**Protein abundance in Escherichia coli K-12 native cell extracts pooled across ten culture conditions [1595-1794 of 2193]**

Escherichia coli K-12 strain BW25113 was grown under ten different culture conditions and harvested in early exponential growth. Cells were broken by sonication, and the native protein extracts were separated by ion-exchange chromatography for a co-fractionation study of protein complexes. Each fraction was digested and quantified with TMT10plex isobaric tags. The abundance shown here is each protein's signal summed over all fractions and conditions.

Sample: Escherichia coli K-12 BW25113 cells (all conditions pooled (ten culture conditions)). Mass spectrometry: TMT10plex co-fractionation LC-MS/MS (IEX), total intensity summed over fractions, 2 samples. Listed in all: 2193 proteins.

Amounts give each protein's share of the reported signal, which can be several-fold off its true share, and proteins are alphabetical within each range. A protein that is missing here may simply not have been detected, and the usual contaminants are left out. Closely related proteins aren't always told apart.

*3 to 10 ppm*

| gene | accession | protein name |
| --- | --- | --- |
| ade | P31441 | Adenine deaminase |
| agaB | P42909 | N-acetylgalactosamine-specific phosphotransferase enzyme IIB component 1 |
| allE | P75713 | (S)-ureidoglycine aminohydrolase |
| araC | P0A9E0 | Arabinose operon regulatory protein |
| argC | P11446 | N-acetyl-gamma-glutamyl-phosphate reductase |
| arnB | P77690 | UDP-4-amino-4-deoxy-L-arabinose--oxoglutarate aminotransferase |
| aroL | P0A6E1 | Shikimate kinase 2 |
| asr | P36560 | Acid shock protein |
| astA | P0AE37 | Arginine N-succinyltransferase |
| atoC | Q06065 | Regulatory protein AtoC |
| basR | P30843 | Transcriptional regulatory protein BasR |
| bdcR | P39334 | HTH-type transcriptional repressor BdcR |
| blc | P0A901 | Outer membrane lipoprotein Blc |
| btuF | P37028 | Vitamin B12-binding protein |
| cedA | P0AE60 | Cell division activator CedA |
| cheY | P0AE67 | Chemotaxis protein CheY |
| citE | P0A9I1 | Citrate lyase subunit beta |
| cobT | P36562 | Nicotinate-nucleotide--dimethylbenzimidazole phosphoribosyltransferase |
| csqR | P32144 | HTH-type transcriptional repressor CsqR |
| dacA | P0AEB2 | D-alanyl-D-alanine carboxypeptidase DacA |
| dadA | P0A6J5 | D-amino acid dehydrogenase |
| dcrB | P0AEE1 | Inner membrane lipoprotein DcrB |
| dgcM | P77302 | Diguanylate cyclase DgcM |
| dgoA | Q6BF16 | 2-dehydro-3-deoxy-6-phosphogalactonate aldolase |
| dgt | P15723 | Deoxyguanosinetriphosphate triphosphohydrolase |
| dhaM | P37349 | PEP-dependent dihydroxyacetone kinase, phosphoryl donor subunit DhaM |
| dinD | P23840 | DNA damage-inducible protein D |
| dmsD | P69853 | Tat proofreading chaperone DmsD |
| dnaB | P0ACB0 | Replicative DNA helicase DnaB |
| dppF | P37313 | Dipeptide transport ATP-binding protein DppF |
| dusC | P33371 | tRNA-dihydrouridine(16) synthase |
| elbB | P0ABU5 | Glyoxalase ElbB |
| emrA | P27303 | Multidrug export protein EmrA |
| entH | P0A8Y8 | Proofreading thioesterase EntH |
| fabZ | P0A6Q6 | 3-hydroxyacyl-[acyl-carrier-protein] dehydratase FabZ |
| fcl | P32055 | GDP-L-fucose synthase |
| fdoG | P32176 | Formate dehydrogenase-O major subunit |
| feoA | P0AEL3 | Fe(2+) transport protein A |
| feoC | P64638 | Probable [Fe-S]-dependent transcriptional repressor FeoC |
| flgN | P43533 | Flagella synthesis protein FlgN |
| fliC | P04949 | Flagellin |
| folM | P0AFS3 | Dihydromonapterin reductase |
| ftnB | P0A9A2 | Bacterial non-heme ferritin-like protein |
| ftsA | P0ABH0 | Cell division protein FtsA |
| ftsI | P0AD68 | Peptidoglycan D,D-transpeptidase FtsI |
| ftsL | P0AEN4 | Cell division protein FtsL |
| ftsX | P0AC30 | Cell division protein FtsX |
| fucR | P0ACK8 | L-fucose operon activator |
| gadC | P63235 | Glutamate/gamma-aminobutyrate antiporter |
| garK | P23524 | Glycerate 2-kinase |
| gcvA | P0A9F6 | Glycine cleavage system transcriptional activator |
| gcvH | P0A6T9 | Glycine cleavage system H protein |
| gfcD | P75882 | Uncharacterized lipoprotein GfcD |
| glnQ | P10346 | Glutamine transport ATP-binding protein GlnQ |
| glpB | P13033 | Anaerobic glycerol-3-phosphate dehydrogenase subunit B |
| glpD | P13035 | Aerobic glycerol-3-phosphate dehydrogenase |
| gudX | Q46915 | Glucarate dehydratase-related protein |
| hcp | P75825 | Hydroxylamine reductase |
| helD | P15038 | DNA helicase IV |
| hemX | P09127 | Protein HemX |
| holB | P28631 | DNA polymerase III subunit delta' |
| hrpB | P37024 | ATP-dependent RNA helicase HrpB |
| hybD | P37182 | Hydrogenase 2 maturation protease |
| hydN | P0AAK4 | Electron transport protein HydN |
| iaaA | P37595 | Isoaspartyl peptidase |
| iadA | P39377 | Isoaspartyl dipeptidase |
| idnO | P0A9P9 | 5-keto-D-gluconate 5-reductase |
| insC6/insC5/insC4/… | P0CF45 | Transposase InsC for insertion element IS2K |
| insE5/insE4/insE3/… | P0CF70 | Transposase InsE for insertion sequence IS3E |
| insH5/insH11/insH10/… | P76071 | Transposase InsH for insertion sequence element IS5Y |
| iraP | P0AAN9 | Anti-adapter protein IraP |
| iscX | P0C0L9 | Protein IscX |
| kdpE | P21866 | KDP operon transcriptional regulatory protein KdpE |
| kduD | P37769 | 2-dehydro-3-deoxy-D-gluconate 5-dehydrogenase |
| kduI | Q46938 | 4-deoxy-L-threo-5-hexosulose-uronate ketol-isomerase |
| kefC | P03819 | Glutathione-regulated potassium-efflux system protein KefC |
| lepA | P60785 | Elongation factor 4 |
| lolD | P75957 | Lipoprotein-releasing system ATP-binding protein LolD |
| lptE | P0ADC1 | LPS-assembly lipoprotein LptE |
| manB | P24175 | Phosphomannomutase |
| manZ | P69805 | PTS system mannose-specific EIID component |
| matP | P0A8N0 | Macrodomain Ter protein |
| menH | P37355 | 2-succinyl-6-hydroxy-2,4-cyclohexadiene-1-carboxylate synthase |
| mhpD | P77608 | 2-keto-4-pentenoate hydratase |
| mhpE | P51020 | 4-hydroxy-2-oxovalerate aldolase |
| mhpF | P77580 | Acetaldehyde dehydrogenase |
| mioC | P03817 | Protein MioC |
| mlaF | P63386 | Intermembrane phospholipid transport system ATP-binding protein MlaF |
| mngR | P13669 | Mannosyl-D-glycerate transport/metabolism system repressor MngR |
| mqsA | Q46864 | Antitoxin MqsA |
| mrcA | P02918 | Penicillin-binding protein 1A |
| mukE | P22524 | Chromosome partition protein MukE |
| mutM | P05523 | Formamidopyrimidine-DNA glycosylase |
| nanK | P45425 | N-acetylmannosamine kinase |
| nanQ | P45424 | N-acetylneuraminate anomerase NanQ |
| nei | P50465 | Endonuclease 8 |
| nhaR | P0A9G2 | Transcriptional activator protein NhaR |
| nrdB | P69924 | Ribonucleoside-diphosphate reductase 1 subunit beta |
| nrfB | P0ABL1 | Cytochrome c-type protein NrfB |
| nudI | P52006 | Nucleoside triphosphatase NudI |
| obgE | P42641 | GTPase ObgE/CgtA |
| otsB | P31678 | Trehalose-6-phosphate phosphatase |
| paaF | P76082 | 2,3-dehydroadipyl-CoA hydratase |
| paaG | P77467 | 1,2-epoxyphenylacetyl-CoA isomerase |
| paaJ | P0C7L2 | 3-oxoadipyl-CoA/3-oxo-5,6-dehydrosuberyl-CoA thiolase |
| pabB | P05041 | Aminodeoxychorismate synthase component 1 |
| panB | P31057 | 3-methyl-2-oxobutanoate hydroxymethyltransferase |
| pcnB | P0ABF1 | Poly(A) polymerase I |
| phnP | P16692 | Phosphoribosyl 1,2-cyclic phosphate phosphodiesterase |
| pmrD | P37590 | Signal transduction protein PmrD |
| pntB | P0AB67 | NAD(P) transhydrogenase subunit beta |
| priC | P23862 | Replication restart protein PriC |
| pspF | P37344 | Psp operon transcriptional activator |
| pssA | P23830 | CDP-diacylglycerol--serine O-phosphatidyltransferase PssA |
| ptrB | P24555 | Protease 2 |
| puuB | P37906 | Gamma-glutamylputrescine oxidoreductase |
| qseB | P52076 | Transcriptional regulatory protein QseB |
| rapZ | P0A894 | RNase adapter protein RapZ |
| rarA | P0AAZ4 | Replication-associated recombination protein A |
| rcsF | P69411 | Outer membrane lipoprotein RcsF |
| recG | P24230 | ATP-dependent DNA helicase RecG |
| recJ | P21893 | Single-stranded-DNA-specific exonuclease RecJ |
| rimI | P0A944 | [Ribosomal protein bS18]-alanine N-acetyltransferase |
| rimJ | P0A948 | [Ribosomal protein uS5]-alanine N-acetyltransferase |
| rimK | P0C0U4 | Ribosomal protein bS6--L-glutamate ligase |
| rimM | P0A7X6 | Ribosome maturation factor RimM |
| rlmC | P75817 | 23S rRNA (uracil(747)-C(5))-methyltransferase RlmC |
| rluA | P0AA37 | Dual-specificity RNA pseudouridine synthase RluA |
| rnd | P09155 | Ribonuclease D |
| rnlA | P52129 | mRNA endoribonuclease toxin LS |
| rnt | P30014 | Ribonuclease T |
| rph | P0CG19 | Truncated inactive ribonuclease PH |
| rpiR | P0ACS7 | HTH-type transcriptional regulator RpiR |
| rsgA | P39286 | Small ribosomal subunit biogenesis GTPase RsgA |
| rsmE | P0AGL7 | Ribosomal RNA small subunit methyltransferase E |
| rspA | P38104 | Starvation-sensing protein RspA |
| sbcB | P04995 | Exodeoxyribonuclease I |
| sbcC | P13458 | Nuclease SbcCD subunit C |
| sbcD | P0AG76 | Nuclease SbcCD subunit D |
| sgbH | P37678 | 3-keto-L-gulonate-6-phosphate decarboxylase SgbH |
| sgcB | P58035 | Putative phosphotransferase enzyme IIB component SgcB |
| smrB | P0A8B2 | Ribosome rescue factor SmrB |
| sufD | P77689 | Iron-sulfur cluster assembly protein SufD |
| tag | P05100 | DNA-3-methyladenine glycosylase 1 |
| tatD | P27859 | 3'-5' ssDNA/RNA exonuclease TatD |
| tauA | Q47537 | Taurine-binding periplasmic protein |
| trhO | P24188 | tRNA uridine(34) hydroxylase |
| trkA | P0AGI8 | Trk system potassium uptake protein TrkA |
| truC | P0AA41 | tRNA pseudouridine synthase C |
| ubiI | P25535 | 2-octaprenylphenol hydroxylase |
| ulaD | P39304 | 3-keto-L-gulonate-6-phosphate decarboxylase UlaD |
| usg | P08390 | USG-1 protein |
| uxuR | P39161 | Uxu operon transcriptional regulator |
| waaQ | P25742 | Lipopolysaccharide heptosyltransferase 3 |
| xseA | P04994 | Exodeoxyribonuclease 7 large subunit |
| yaeP | P0A8K5 | UPF0253 protein YaeP |
| yafK | P0AA99 | Putative L,D-transpeptidase YafK |
| yagF | P77596 | D-xylonate dehydratase YagF |
| ybaM | P45807 | Uncharacterized protein YbaM |
| ybbA | P0A9T8 | Uncharacterized ABC transporter ATP-binding protein YbbA |
| ybfE | P0AAU7 | Uncharacterized protein YbfE |
| ybhG | P75777 | UPF0194 membrane protein YbhG |
| ybiA | P30176 | N-glycosidase YbiA |
| ybiX | P75779 | PKHD-type hydroxylase YbiX |
| ycaO | P75838 | Ribosomal protein S12 methylthiotransferase accessory factor YcaO |
| yceD | P0AB28 | Large ribosomal RNA subunit accumulation protein YceD |
| ycgB | P29013 | Uncharacterized protein YcgB |
| ydcL | P64451 | Uncharacterized lipoprotein YdcL |
| yddH | P76121 | Uncharacterized protein YddH |
| ydhQ | P77552 | Protein YdhQ |
| ydiJ | P77748 | D-2-hydroxyglutarate dehydrogenase |
| yeaC | P76231 | Uncharacterized protein YeaC |
| yedD | P31063 | Uncharacterized lipoprotein YedD |
| yfeY | P76537 | Uncharacterized protein YfeY |
| yfgM | P76576 | Ancillary SecYEG translocon subunit |
| yfhG | P0AD44 | Uncharacterized protein YfhG |
| ygdG | P38506 | Flap endonuclease Xni |
| ygeR | Q46798 | Uncharacterized lipoprotein YgeR |
| ygfA | P0AC28 | 5-formyltetrahydrofolate cyclo-ligase |
| ygfF | P52037 | Uncharacterized oxidoreductase YgfF |
| ygiM | P0ADT8 | Uncharacterized protein YgiM |
| ygiQ | Q46861 | UPF0313 protein YgiQ |
| yhaK | P42624 | Pirin-like protein YhaK |
| yiaF | P0ADK0 | Uncharacterized protein YiaF |
| yigA | P23305 | Uncharacterized protein YigA |
| yigZ | P27862 | IMPACT family member YigZ |
| yiiM | P32157 | Protein YiiM |
| yiiQ | P32160 | Uncharacterized protein YiiQ |
| yjeI | P0AF70 | Uncharacterized protein YjeI |
| yjeJ | P39279 | Uncharacterized protein YjeJ |
| yjfJ | P0AF78 | Uncharacterized protein YjfJ |
| yjjG | P0A8Y1 | Pyrimidine 5'-nucleotidase YjjG |
| ynfE | P77374 | Putative dimethyl sulfoxide reductase chain YnfE |
| ynfG | P0AAJ1 | Probable anaerobic dimethyl sulfoxide reductase chain YnfG |
| yoaH | P67338 | UPF0181 protein YoaH |
| yodD | P64519 | Uncharacterized protein YodD |
| yoeB | P69348 | Toxin YoeB |
| yraK | P43319 | Uncharacterized fimbrial-like protein YraK |
| zinT | P76344 | Metal-binding protein ZinT |
| zntR | P0ACS5 | HTH-type transcriptional regulator ZntR |